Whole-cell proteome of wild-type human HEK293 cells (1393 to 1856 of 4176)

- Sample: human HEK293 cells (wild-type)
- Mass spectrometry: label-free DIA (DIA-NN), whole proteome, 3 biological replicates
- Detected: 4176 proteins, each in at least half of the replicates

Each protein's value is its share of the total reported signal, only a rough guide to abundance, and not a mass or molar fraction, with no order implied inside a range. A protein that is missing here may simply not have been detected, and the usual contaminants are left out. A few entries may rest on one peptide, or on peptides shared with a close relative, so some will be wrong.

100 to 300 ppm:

| gene name | protein |
| --- | --- |
| AARS2 | Alanine--tRNA ligase, mitochondrial |
| ADNP | Activity-dependent neuroprotector homeobox protein |
| ANKHD1 | Ankyrin repeat and KH domain-containing protein 1 |
| ANLN | Anillin |
| ANXA4 | Annexin A4 |
| AP1M1 | AP-1 complex subunit mu-1 |
| AP3B1 | AP-3 complex subunit beta-1 |
| ARHGEF1 | Rho guanine nucleotide exchange factor 1 |
| ARK2N | Protein ARK2N |
| ARPC4 | Actin-related protein 2/3 complex subunit 4 |
| ATP5F1D | ATP synthase F(1) complex subunit delta, mitochondrial |
| BAG6 | Large proline-rich protein BAG6 |
| BRAT1 | Integrator complex assembly factor BRAT1 |
| C8orf33 | UPF0488 protein C8orf33 |
| C9orf78 | Splicing factor C9orf78 |
| CAVIN1 | Caveolae-associated protein 1 |
| CHORDC1 | Cysteine and histidine-rich domain-containing protein 1 |
| CLINT1 | Clathrin interactor 1 |
| CLTA | Clathrin light chain A |
| CNOT3 | CCR4-NOT transcription complex subunit 3 |
| CSRP2 | Cysteine and glycine-rich protein 2 |
| CYCS | Cytochrome c |
| CYRIB | CYFIP-related Rac1 interactor B |
| DDX56 | Probable ATP-dependent RNA helicase DDX56 |
| DDX6 | Probable ATP-dependent RNA helicase DDX6 |
| DNAJC9 | DnaJ homolog subfamily C member 9 |
| DPM1 | Dolichol-phosphate mannosyltransferase subunit 1 |
| EIF2A | Eukaryotic translation initiation factor 2A |
| EIF2B4 | Translation initiation factor eIF2B subunit delta |
| EIF3A | Eukaryotic translation initiation factor 3 subunit A |
| EIF4G2 | Eukaryotic translation initiation factor 4 gamma 2 |
| ELOC | Elongin-C |
| ENSA | Alpha-endosulfine |
| EPB41 | Protein 4.1 |
| EPS15L1 | Epidermal growth factor receptor substrate 15-like 1 |
| ESYT2 | Extended synaptotagmin-2 |
| ETHE1 | Persulfide dioxygenase ETHE1, mitochondrial |
| EXOSC10 | Exosome complex component 10 |
| FADD | FAS-associated death domain protein |
| FERMT2 | Fermitin family homolog 2 |
| FTO | Alpha-ketoglutarate-dependent dioxygenase FTO |
| GADD45GIP1 | Large ribosomal subunit protein mL64 |
| GAK | Cyclin-G-associated kinase |
| GATD3 | Putative glutamine amidotransferase-like class 1 domain-containing protein 3B, mitochondrial |
| GCSH | Glycine cleavage system H protein, mitochondrial |
| GLRX3 | Glutaredoxin-3 |
| GTF3C5 | General transcription factor 3C polypeptide 5 |
| H1-5 | Histone H1.5 |
| HAUS1 | HAUS augmin-like complex subunit 1 |
| HDHD5 | Haloacid dehalogenase-like hydrolase domain-containing 5 |
| HNRNPA0 | Heterogeneous nuclear ribonucleoprotein A0 |
| HOOK3 | Protein Hook homolog 3 |
| IARS2 | Isoleucine--tRNA ligase, mitochondrial |
| IMMT | MICOS complex subunit MIC60 |
| KIFBP | KIF-binding protein |
| LARP7 | La-related protein 7 |
| LGALS3BP | Galectin-3-binding protein |
| LNPK | Endoplasmic reticulum junction formation protein lunapark |
| LRRFIP1 | Leucine-rich repeat flightless-interacting protein 1 |
| LYSMD1 | LysM and putative peptidoglycan-binding domain-containing protein 1 |
| MAD1L1 | Mitotic spindle assembly checkpoint protein MAD1 |
| MAT2A | S-adenosylmethionine synthase isoform type-2 |
| MEPCE | 7SK snRNA methylphosphate capping enzyme |
| MNAT1 | CDK-activating kinase assembly factor MAT1 |
| MRPS12 | Small ribosomal subunit protein uS12m |
| NCBP2 | Nuclear cap-binding protein subunit 2 |
| NEMP1 | Nuclear envelope integral membrane protein 1 |
| NIPSNAP2 | Protein NipSnap homolog 2 |
| NOP58 | Nucleolar protein 58 |
| NSA2 | Ribosome biogenesis protein NSA2 homolog |
| NUP133 | Nuclear pore complex protein Nup133 |
| PAIP2 | Polyadenylate-binding protein-interacting protein 2 |
| PDCD11 | Protein RRP5 homolog |
| PDHX | Pyruvate dehydrogenase protein X component, mitochondrial |
| PDRG1 | p53 and DNA damage-regulated protein 1 |
| PKP3 | Plakophilin-3 |
| PNO1 | RNA-binding protein PNO1 |
| POLD3 | DNA polymerase delta subunit 3 |
| PPP1CB | Serine/threonine-protein phosphatase PP1-beta catalytic subunit |
| PPP1R18 | Phostensin |
| PPP2R2A | Serine/threonine-protein phosphatase 2A 55 kDa regulatory subunit B alpha isoform |
| PRPF8 | Pre-mRNA-processing-splicing factor 8 |
| PSMB7 | Proteasome subunit beta type-7 |
| PYCR3 | Pyrroline-5-carboxylate reductase 3 |
| QTRT2 | Queuine tRNA-ribosyltransferase accessory subunit 2 |
| RAB6A | Ras-related protein Rab-6A |
| RACGAP1 | Rac GTPase-activating protein 1 |
| RBBP7 | Histone-binding protein RBBP7 |
| RBM22 | Pre-mRNA-splicing factor RBM22 |
| RDH14 | Retinol dehydrogenase 14 |
| RFC1 | Replication factor C subunit 1 |
| RPAP1 | RNA polymerase II-associated protein 1 |
| RPRD2 | Regulation of nuclear pre-mRNA domain-containing protein 2 |
| RSRC2 | Arginine/serine-rich coiled-coil protein 2 |
| SAMD1 | Sterile alpha motif domain-containing protein 1 |
| SCARF1 | Scavenger receptor class F member 1 |
| SCYL1 | N-terminal kinase-like protein |
| SDAD1 | Protein SDA1 homolog |
| SEPTIN11 | Septin-11 |
| SEPTIN8 | Septin-8 |
| SINHCAF | SIN3-HDAC complex-associated factor |
| SNAPC4 | snRNA-activating protein complex subunit 4 |
| SNTB2 | Beta-2-syntrophin |
| SSNA1 | Microtubule nucleation factor SSNA1 |
| STK25 | Serine/threonine-protein kinase 25 |
| STXBP3 | Syntaxin-binding protein 3 |
| SYAP1 | Synapse-associated protein 1 |
| TACC1 | Transforming acidic coiled-coil-containing protein 1 |
| TAF10 | Transcription initiation factor TFIID subunit 10 |
| TBC1D13 | TBC1 domain family member 13 |
| TJP2 | Tight junction protein 2 |
| TMEM123 | Porimin |
| TOM1L2 | TOM1-like protein 2 |
| TOP1 | DNA topoisomerase 1 |
| TOX4 | TOX high mobility group box family member 4 |
| TSG101 | Tumor susceptibility gene 101 protein |
| TTC4 | Tetratricopeptide repeat protein 4 |
| TTF2 | Transcription termination factor 2 |
| UBQLN2 | Ubiquilin-2 |
| USP36 | Ubiquitin carboxyl-terminal hydrolase 36 |
| VAC14 | Protein VAC14 homolog |
| VMA12 | Vacuolar ATPase assembly protein VMA12 |
| ZFAND1 | AN1-type zinc finger protein 1 |

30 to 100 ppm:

| symbol | description |
| --- | --- |
| ACAD9 | Complex I assembly factor ACAD9, mitochondrial |
| ACSL3 | Fatty acid CoA ligase Acsl3 |
| ADAM10 | Disintegrin and metalloproteinase domain-containing protein 10 |
| ADH5 | Alcohol dehydrogenase class-3 |
| AGL | Glycogen debranching enzyme |
| AHCTF1 | Protein ELYS |
| AKAP17A | A-kinase anchor protein 17A |
| AMBRA1 | Activating molecule in BECN1-regulated autophagy protein 1 |
| AMDHD2 | N-acetylglucosamine-6-phosphate deacetylase |
| AMFR | E3 ubiquitin-protein ligase AMFR |
| ANAPC1 | Anaphase-promoting complex subunit 1 |
| ANKRD17 | Ankyrin repeat domain-containing protein 17 |
| ANKS1A | Ankyrin repeat and SAM domain-containing protein 1A |
| ANXA3 | Annexin A3 |
| AP2M1 | AP-2 complex subunit mu |
| APC | Adenomatous polyposis coli protein |
| APMAP | Adipocyte plasma membrane-associated protein |
| APOL2 | Apolipoprotein L2 |
| ARAP1 | Arf-GAP with Rho-GAP domain, ANK repeat and PH domain-containing protein 1 |
| ARFIP1 | Arfaptin-1 |
| ARHGAP8 | Rho GTPase-activating protein 8 |
| ARHGEF17 | Rho guanine nucleotide exchange factor 17 |
| ARID1A | AT-rich interactive domain-containing protein 1A |
| ARID2 | AT-rich interactive domain-containing protein 2 |
| ARID3A | AT-rich interactive domain-containing protein 3A |
| ARL6IP4 | ADP-ribosylation factor-like protein 6-interacting protein 4 |
| ARPC1B | Actin-related protein 2/3 complex subunit 1B |
| ARPC5L | Actin-related protein 2/3 complex subunit 5-like protein |
| ARPIN | Arpin |
| ASCC2 | Activating signal cointegrator 1 complex subunit 2 |
| ASH2L | Set1/Ash2 histone methyltransferase complex subunit ASH2 |
| ATAD3B | ATPase family AAA domain-containing protein 3B |
| ATAT1 | Alpha-tubulin N-acetyltransferase 1 |
| ATN1 | Atrophin-1 |
| ATP2B1 | Plasma membrane calcium-transporting ATPase 1 |
| ATP6V1G1 | V-type proton ATPase subunit G 1 |
| ATXN2 | Ataxin-2 |
| AURKAIP1 | Small ribosomal subunit protein mS38 |
| BAG4 | BAG family molecular chaperone regulator 4 |
| BCKDK | Branched-chain alpha-ketoacid dehydrogenase kinase |
| BICD2 | Protein bicaudal D homolog 2 |
| BLOC1S5 | Biogenesis of lysosome-related organelles complex 1 subunit 5 |
| BOLA1 | BolA-like protein 1 |
| BUB1B | Mitotic checkpoint serine/threonine-protein kinase BUB1 beta |
| BZW1 | eIF5-mimic protein 2 |
| C15orf39 | Uncharacterized protein C15orf39 |
| C1orf122 | Uncharacterized protein C1orf122 |
| C1orf52 | UPF0690 protein C1orf52 |
| CA8 | Carbonic anhydrase-related protein |
| CAMSAP2 | Calmodulin-regulated spectrin-associated protein 2 |
| CAMSAP3 | Calmodulin-regulated spectrin-associated protein 3 |
| CCDC86 | Coiled-coil domain-containing protein 86 |
| CDAN1 | Codanin-1 |
| CDK1 | Cyclin-dependent kinase 1 |
| CDK2 | Cyclin-dependent kinase 2 |
| CENPF | Centromere protein F |
| CGGBP1 | CGG triplet repeat-binding protein 1 |
| CGN | Cingulin |
| CHAF1B | Chromatin assembly factor 1 subunit B |
| CHCHD1 | Small ribosomal subunit protein mS37 |
| CHD1L | Chromodomain-helicase-DNA-binding protein 1-like |
| CHEK1 | Serine/threonine-protein kinase Chk1 |
| CHLSN | Protein cholesin |
| CIAO2A | Cytosolic iron-sulfur assembly component 2A |
| CIRBP | Cold-inducible RNA-binding protein |
| CLPX | ATP-dependent clpX-like chaperone, mitochondrial |
| CLYBL | Citramalyl-CoA lyase, mitochondrial |
| CNP | 2',3'-cyclic-nucleotide 3'-phosphodiesterase |
| COA7 | Cytochrome c oxidase assembly factor 7 |
| COG1 | Conserved oligomeric Golgi complex subunit 1 |
| COPS4 | COP9 signalosome complex subunit 4 |
| COX6C | Cytochrome c oxidase subunit 6C |
| CPD | Carboxypeptidase D |
| CPSF4 | Cleavage and polyadenylation specificity factor subunit 4 |
| CRNKL1 | Crooked neck-like protein 1 |
| CRTC1 | CREB-regulated transcription coactivator 1 |
| CUEDC2 | CUE domain-containing protein 2 |
| CYP51A1 | Lanosterol 14-alpha demethylase |
| DCAF1 | DDB1- and CUL4-associated factor 1 |
| DCAF16 | DDB1- and CUL4-associated factor 16 |
| DDAH1 | N(G),N(G)-dimethylarginine dimethylaminohydrolase 1 |
| DDX19A | ATP-dependent RNA helicase DDX19A |
| DDX20 | Probable ATP-dependent RNA helicase DDX20 |
| DDX39B | Spliceosome RNA helicase DDX39B |
| DDX52 | Probable ATP-dependent RNA helicase DDX52 |
| DIABLO | Diablo IAP-binding mitochondrial protein |
| DLG1 | Disks large homolog 1 |
| DNAJA1 | DnaJ homolog subfamily A member 1 |
| DNAJC19 | Mitochondrial import inner membrane translocase subunit TIM14 |
| DNM1L | Dynamin-1-like protein |
| DUSP3 | Dual specificity protein phosphatase 3 |
| DYNC2I2 | Cytoplasmic dynein 2 intermediate chain 2 |
| EHD1 | EH domain-containing protein 1 |
| EIF2B3 | Translation initiation factor eIF2B subunit gamma |
| EIF2D | Eukaryotic translation initiation factor 2D |
| EIF2S2 | Eukaryotic translation initiation factor 2 subunit 2 |
| EIF3G | Eukaryotic translation initiation factor 3 subunit G |
| EIF3K | Eukaryotic translation initiation factor 3 subunit K |
| EIF4A1 | Eukaryotic initiation factor 4A-I |
| EIF4E | Eukaryotic translation initiation factor 4E |
| ELMO2 | Engulfment and cell motility protein 2 |
| ELP1 | Elongator complex protein 1 |
| EML4 | Echinoderm microtubule-associated protein-like 4 |
| ERMP1 | Endoplasmic reticulum metallopeptidase 1 |
| EXOC7 | Exocyst complex component 7 |
| EXOC8 | Exocyst complex component 8 |
| EXOSC1 | Exosome complex component CSL4 |
| EXOSC8 | Exosome complex component RRP43 |
| EXOSC9 | Exosome complex component RRP45 |
| FABP5 | Fatty acid-binding protein 5 |
| FADS1 | Acyl-CoA (8-3)-desaturase |
| FAF1 | FAS-associated factor 1 |
| FAHD2A | Oxaloacetate tautomerase FAHD2A, mitochondrial |
| FAM117B | Protein FAM117B |
| FAM136A | Protein FAM136A |
| FAM53C | Protein FAM53C |
| FAM83H | Protein FAM83H |
| FIP1L1 | Pre-mRNA 3'-end-processing factor FIP1 |
| FKBP5 | Peptidyl-prolyl cis-trans isomerase FKBP5 |
| GABPB1 | GA-binding protein subunit beta-1 |
| GARS1 | Glycine--tRNA ligase |
| GCDH | Glutaryl-CoA dehydrogenase, mitochondrial |
| GCLC | Glutamate--cysteine ligase catalytic subunit |
| GCLM | Glutamate--cysteine ligase regulatory subunit |
| GINS3 | DNA replication complex GINS protein PSF3 |
| GIT1 | ARF GTPase-activating protein GIT1 |
| GIT2 | ARF GTPase-activating protein GIT2 |
| GLRX5 | Glutaredoxin-related protein 5, mitochondrial |
| GOLGB1 | Golgin subfamily B member 1 |
| GPALPP1 | GPALPP motifs-containing protein 1 |
| GPATCH11 | G patch domain-containing protein 11 |
| GPCPD1 | Glycerophosphocholine phosphodiesterase GPCPD1 |
| GRK2 | Beta-adrenergic receptor kinase 1 |
| GRWD1 | Glutamate-rich WD repeat-containing protein 1 |
| GSK3A | Glycogen synthase kinase-3 alpha |
| GTF2F1 | General transcription factor IIF subunit 1 |
| H2AZ1 | Histone H2A.Z |
| H2BC26 | Histone H2B type 3-B |
| HADHA | Trifunctional enzyme subunit alpha, mitochondrial |
| HAUS6 | HAUS augmin-like complex subunit 6 |
| HDGF | Hepatoma-derived growth factor |
| HEATR1 | HEAT repeat-containing protein 1 |
| HECTD3 | E3 ubiquitin-protein ligase HECTD3 |
| HINT2 | Adenosine 5'-monophosphoramidase HINT2 |
| HNRNPUL1 | Heterogeneous nuclear ribonucleoprotein U-like protein 1 |
| IGF2BP3 | Insulin-like growth factor 2 mRNA-binding protein 3 |
| ILKAP | Integrin-linked kinase-associated serine/threonine phosphatase 2C |
| ISCA1 | Iron-sulfur cluster assembly 1 homolog, mitochondrial |
| ITCH | E3 ubiquitin-protein ligase Itchy homolog |
| KCTD12 | BTB/POZ domain-containing protein KCTD12 |
| KIF13B | Kinesin-like protein KIF13B |
| KIF2A | Kinesin-like protein KIF2A |
| KIF4A | Chromosome-associated kinesin KIF4A |
| KIFC1 | Kinesin-like protein KIFC1 |
| KLC1 | Kinesin light chain 1 |
| KLC4 | Kinesin light chain 4 |
| KLHDC4 | Kelch domain-containing protein 4 |
| LEO1 | RNA polymerase-associated protein LEO1 |
| LIX1L | LIX1-like protein |
| LSG1 | Large subunit GTPase 1 homolog |
| LSM14A | Protein LSM14 homolog A |
| LSM2 | U6 snRNA-associated Sm-like protein LSm2 |
| LYPLA1 | Acyl-protein thioesterase 1 |
| MAGOH | Protein mago nashi homolog |
| MAP1B | Microtubule-associated protein 1B |
| MAPK3 | Mitogen-activated protein kinase 3 |
| MARK2 | Serine/threonine-protein kinase MARK2 |
| MEF2D | Myocyte-specific enhancer factor 2D |
| MESD | LRP chaperone MESD |
| MINK1 | Misshapen-like kinase 1 |
| MOB4 | MOB-like protein phocein |
| MRGBP | MRG/MORF4L-binding protein |
| MRI1 | Methylthioribose-1-phosphate isomerase |
| MRPL23 | Large ribosomal subunit protein uL23m |
| MRPS7 | Small ribosomal subunit protein uS7m |
| MRTFA | Myocardin-related transcription factor A |
| MSL1 | Male-specific lethal 1 homolog |
| MT-CO2 | Cytochrome c oxidase subunit 2 |
| MTCH1 | Mitochondrial carrier homolog 1 |
| MTFR1L | Mitochondrial fission regulator 1-like |
| MYH14 | Myosin-14 |
| MYO18A | Unconventional myosin-XVIIIa |
| MYO1D | Unconventional myosin-Id |
| NAGK | N-acetyl-D-glucosamine kinase |
| NANS | N-acetylneuraminate-9-phosphate synthase |
| NCAPD2 | Condensin complex subunit 1 |
| NCSTN | Nicastrin |
| NDUFA4 | Cytochrome c oxidase subunit NDUFA4 |
| NDUFB4 | NADH dehydrogenase [ubiquinone] 1 beta subcomplex subunit 4 |
| NFATC1 | Nuclear factor of activated T-cells, cytoplasmic 1 |
| NFXL1 | NF-X1-type zinc finger protein NFXL1 |
| NGDN | Neuroguidin |
| NHSL3 | NHS-like protein 3 |
| NKRF | NF-kappa-B-repressing factor |
| NOP14 | Nucleolar protein 14 |
| NOPCHAP1 | NOP protein chaperone 1 |
| NSD2 | Histone-lysine N-methyltransferase NSD2 |
| NSDHL | Sterol-4-alpha-carboxylate 3-dehydrogenase, decarboxylating |
| NSUN4 | 5-cytosine rRNA methyltransferase NSUN4 |
| NUFIP1 | FMR1-interacting protein NUFIP1 |
| NUMB | Protein numb homolog |
| NUP188 | Nucleoporin NUP188 |
| NUP210 | Nuclear pore membrane glycoprotein 210 |
| NUP50 | Nuclear pore complex protein Nup50 |
| OTULIN | Ubiquitin thioesterase otulin |
| OXR1 | Oxidation resistance protein 1 |
| P3H1 | Prolyl 3-hydroxylase 1 |
| P4HA2 | Prolyl 4-hydroxylase subunit alpha-2 |
| PAK4 | Serine/threonine-protein kinase PAK 4 |
| PAPOLA | Poly(A) polymerase alpha |
| PARD3 | Partitioning defective 3 homolog |
| PCF11 | Pre-mRNA cleavage complex 2 protein Pcf11 |
| PDLIM7 | PDZ and LIM domain protein 7 |
| PDS5A | Sister chromatid cohesion protein PDS5 homolog A |
| PEA15 | Astrocytic phosphoprotein PEA-15 |
| PGM1 | Phosphoglucomutase-1 |
| PHF2 | Lysine-specific demethylase PHF2 |
| PIH1D1 | PIH1 domain-containing protein 1 |
| PIN1 | Peptidyl-prolyl cis-trans isomerase NIMA-interacting 1 |
| PITHD1 | PITH domain-containing protein 1 |
| PLAA | Phospholipase A-2-activating protein |
| PLXNA2 | Plexin-A2 |
| PML | Protein PML |
| PMVK | Phosphomevalonate kinase |
| PODXL | Podocalyxin |
| POLD1 | DNA polymerase delta catalytic subunit |
| POLDIP2 | Polymerase delta-interacting protein 2 |
| POLR3A | DNA-directed RNA polymerase III subunit RPC1 |
| POLR3D | DNA-directed RNA polymerase III subunit RPC4 |
| PPIG | Peptidyl-prolyl cis-trans isomerase G |
| PPM1B | Protein phosphatase 1B |
| PPP1R2 | Protein phosphatase inhibitor 2 |
| PRCC | Proline-rich protein PRCC |
| PROSER2 | Proline and serine-rich protein 2 |
| PRPF3 | U4/U6 small nuclear ribonucleoprotein Prp3 |
| PRRC2B | Protein PRRC2B |
| PSMC5 | 26S proteasome regulatory subunit 8 |
| PSMD11 | 26S proteasome non-ATPase regulatory subunit 11 |
| PSMF1 | Proteasome inhibitor PI31 subunit |
| PSMG1 | Proteasome assembly chaperone 1 |
| PSPC1 | Paraspeckle component 1 |
| PTK7 | Inactive tyrosine-protein kinase 7 |
| PUS7 | Pseudouridylate synthase 7 homolog |
| PYGB | Glycogen phosphorylase, brain form |
| PYM1 | Partner of Y14 and mago |
| QKI | KH domain-containing RNA-binding protein QKI |
| R3HDM4 | R3H domain-containing protein 4 |
| RAB15 | Ras-related protein Rab-15 |
| RAB9A | Ras-related protein Rab-9A |
| RAD51AP1 | RAD51-associated protein 1 |
| RBM27 | RNA-binding protein 27 |
| RBM34 | RNA-binding protein 34 |
| RBM4 | RNA-binding protein 4 |
| RBM5 | RNA-binding protein 5 |
| RFC3 | Replication factor C subunit 3 |
| RHOT2 | Mitochondrial Rho GTPase 2 |
| RIC8B | Chaperone Ric-8B |
| RNF7 | RING-box protein 2 |
| RPL34 | Large ribosomal subunit protein eL34 |
| RPLP1 | Large ribosomal subunit protein P1 |
| RPS6KA4 | Ribosomal protein S6 kinase alpha-4 |
| RRP12 | RRP12-like protein |
| RRP36 | Ribosomal RNA processing protein 36 homolog |
| RRP8 | Ribosomal RNA-processing protein 8 |
| SAMHD1 | Deoxynucleoside triphosphate triphosphohydrolase SAMHD1 |
| SAP30BP | SAP30-binding protein |
| SDF4 | 45 kDa calcium-binding protein |
| SEC23IP | SEC23-interacting protein |
| SEH1L | Nucleoporin SEH1 |
| SF3B1 | Splicing factor 3B subunit 1 |
| SH3KBP1 | SH3 domain-containing kinase-binding protein 1 |
| SH3PXD2B | SH3 and PX domain-containing protein 2B |
| SIRT5 | NAD-dependent protein deacylase sirtuin-5, mitochondrial |
| SKA3 | Spindle and kinetochore-associated protein 3 |
| SKP1 | S-phase kinase-associated protein 1 |
| SLC2A1 | Solute carrier family 2, facilitated glucose transporter member 1 |
| SLK | STE20-like serine/threonine-protein kinase |
| SLMAP | Sarcolemmal membrane-associated protein |
| SMAD1 | Mothers against decapentaplegic homolog 1 |
| SMARCB1 | SWI/SNF-related matrix-associated actin-dependent regulator of chromatin subfamily B member 1 |
| SMARCC1 | SWI/SNF complex subunit SMARCC1 |
| SMARCC2 | SWI/SNF complex subunit SMARCC2 |
| SMCHD1 | Structural maintenance of chromosomes flexible hinge domain-containing protein 1 |
| SOD2 | Superoxide dismutase [Mn], mitochondrial |
| SPC24 | Kinetochore protein Spc24 |
| SPECC1L | Cytospin-A |
| SRP54 | Signal recognition particle subunit SRP54 |
| STK24 | Serine/threonine-protein kinase 24 |
| STRN4 | Striatin-4 |
| STX16 | Syntaxin-16 |
| SUMF1 | Formylglycine-generating enzyme |
| SUPT6H | Transcription elongation factor SPT6 |
| TAF7L | Transcription initiation factor TFIID subunit 7-like |
| TARS2 | Threonine--tRNA ligase, mitochondrial |
| TBC1D4 | TBC1 domain family member 4 |
| TBCD | Tubulin-specific chaperone D |
| TBL3 | Transducin beta-like protein 3 |
| TEDC1 | Tubulin epsilon and delta complex protein 1 |
| TES | Testin |
| TFB1M | Dimethyladenosine transferase 1, mitochondrial |
| TIMELESS | Protein timeless homolog |
| TIMM9 | Mitochondrial import inner membrane translocase subunit Tim9 |
| TJP1 | Tight junction protein 1 |
| TLK2 | Serine/threonine-protein kinase tousled-like 2 |
| TMA7 | Translation machinery-associated protein 7 |
| TMED10 | Transmembrane emp24 domain-containing protein 10 |
| TMEM43 | Transmembrane protein 43 |
| TMUB1 | Transmembrane and ubiquitin-like domain-containing protein 1 |
| TONSL | Tonsoku-like protein |
| TP53BP1 | TP53-binding protein 1 |
| TPD52 | Tumor protein D52 |
| TRABD | TraB domain-containing protein |
| TRAFD1 | TRAF-type zinc finger domain-containing protein 1 |
| TRAM1 | Translocating chain-associated membrane protein 1 |
| TRMT61A | tRNA (adenine(58)-N(1))-methyltransferase catalytic subunit TRMT61A |
| TSPYL1 | Testis-specific Y-encoded-like protein 1 |
| U2AF2 | Splicing factor U2AF 65 kDa subunit |
| U2SURP | U2 snRNP-associated SURP motif-containing protein |
| UBE2A | Ubiquitin-conjugating enzyme E2 A |
| UBE2O | (E3-independent) E2 ubiquitin-conjugating enzyme |
| UFL1 | E3 UFM1-protein ligase 1 |
| UGGT1 | UDP-glucose:glycoprotein glucosyltransferase 1 |
| UNC45A | Protein unc-45 homolog A |
| USP7 | Ubiquitin carboxyl-terminal hydrolase 7 |
| USP9X | Ubiquitin carboxyl-terminal hydrolase 9X |
| UTP14A | U3 small nucleolar RNA-associated protein 14 homolog A |
| UTP3 | Something about silencing protein 10 |
| UTRN | Utrophin |
| VAPA | Vesicle-associated membrane protein-associated protein A |
| WDR33 | pre-mRNA 3' end processing protein WDR33 |
| WDR5 | WD repeat-containing protein 5 |
| WIZ | Protein Wiz |
| XPNPEP1 | Xaa-Pro aminopeptidase 1 |
| YES1 | Tyrosine-protein kinase Yes |
| YIPF5 | Protein YIPF5 |
| YRDC | Threonylcarbamoyl-AMP synthase |
| ZC3H13 | Zinc finger CCCH domain-containing protein 13 |
| ZNF24 | Zinc finger protein 24 |
| ZNF316 | Zinc finger protein 316 |
| ZNF768 | Zinc finger protein 768 |
| ZWINT | Outer kinetochore KNL1 complex subunit ZWINT |